**SNX12, Sorting nexin 12, Sus scrofa**

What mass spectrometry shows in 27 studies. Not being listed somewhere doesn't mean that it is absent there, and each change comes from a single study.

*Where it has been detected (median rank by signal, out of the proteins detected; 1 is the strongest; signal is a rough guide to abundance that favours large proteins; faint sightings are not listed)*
  oocytes: no. 300 of 1700 (1 study)
  kidney: no. 650 of 3300 (1 study)
  cerebral cortex: no. 910 of 4600 (1 study)
  pancreatic ductal organoids: no. 1300 of 8300 (1 study)
  distal colon: no. 890 of 3200 (1 study)
  lung: no. 1100 of 4600 (1 study)
  heart left ventricle: no. 1000 of 3500 (1 study)
  left atrium: no. 1300 of 5200 (1 study)
  left ventricle: no. 1200 of 5000 (1 study)
  peripheral blood mononuclear cells: no. 990 of 2800 (1 study)
  right atrium: no. 1300 of 5200 (1 study)
  lung upper lobe: no. 1000 of 2900 (1 study)
  lung lower lobe: no. 1100 of 3200 (1 study)
  caudate nucleus: no. 1400 of 5100 (1 study)
  right ventricle: no. 1400 of 5000 (1 study)
  pancreas: no. 1600 of 6500 (2 studies, 1400 to 1900)
  granulosa cells: no. 1300 of 3700 (2 studies, 1100 to 1600)
  longissimus dorsi muscle: no. 1600 of 5100 (1 study)
  jejunum: no. 830 of 1300 (1 study)
  jejunum (Sus scrofa domesticus with Porcine epidemic diarrhea virus): no. 810 of 1300 (1 study)
  endometrium: no. 1700 of 5100 (1 study)
  duodenum: no. 1500 of 3500 (1 study)
  skeletal muscle: no. 1400 of 3000 (1 study)
  liver: no. 1900 of 5600 (1 study)
  vocal fold: no. 1000 of 1600 (1 study)
  stomach pylorus: no. 1400 of 3000 (1 study)
  IPEC-J2 cells (Sus scrofa with Salmonella enterica): no. 1200 of 2100 (1 study)
  airway leukocytes: no. 1300 of 2400 (1 study)
  lung: no. 1800 of 4200 (2 studies, 1500 to 2000)
  heart: no. 1400 of 2400 (1 study)
  pituitary gland: no. 2600 of 6400 (1 study)
  jejunum: no. 2000 of 3500 (1 study)
  ileum: no. 2200 of 3300 (1 study)
  anterior pituitary cells: no. 3700 of 6400 (1 study)

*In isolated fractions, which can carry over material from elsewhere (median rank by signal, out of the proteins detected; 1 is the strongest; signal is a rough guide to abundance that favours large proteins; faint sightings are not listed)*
  kidney, cytosol: no. 170 of 1600 (1 study)